== 60S ribosomal protein L6 (RPL6), Cavia porcellus [H0VNX8] ==

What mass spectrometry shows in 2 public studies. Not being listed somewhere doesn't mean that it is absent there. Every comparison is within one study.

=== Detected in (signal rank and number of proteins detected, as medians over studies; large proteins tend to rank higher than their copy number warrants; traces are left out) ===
- sclera; no. 380 of 6100 (1 study)
- retina; no. 480 of 6600 (1 study)
- choroid; no. 520 of 6700 (1 study)
- cochlea; no. 590 of 1300 (1 study)